Plasma metabolites in calorie-restricted versus control-fed mice

Caloric restriction means feeding less food than animals would eat freely, without malnutrition. It is the best-established way to extend lifespan in mice. Plasma from restricted mice was compared with plasma from control-fed mice by negative-ion LC-MS.

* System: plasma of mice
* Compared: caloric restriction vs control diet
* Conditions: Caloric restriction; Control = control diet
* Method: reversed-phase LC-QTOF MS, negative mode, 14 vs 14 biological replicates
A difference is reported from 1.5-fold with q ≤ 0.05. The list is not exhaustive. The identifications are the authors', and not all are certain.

Of 118 compounds tested, 1 was higher and 3 lower in “Caloric restriction” than in “Control”.

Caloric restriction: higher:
Threonic acid (tentative): 7.2x, 8/10 agree.

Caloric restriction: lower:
Aminohydroxybutanoic acid: 2.1x, 13/13 agree; Hexose: 1.7x, 12/14 agree; Methionine: 1.5x, 14/14 agree.

Lower hexose, mostly glucose, and lower methionine fit reduced nutrient intake. Threonic acid, a tentatively identified breakdown product of ascorbate, shows the largest rise. Restricted mice are often fed once a day, so how long before sampling they last ate can affect plasma levels.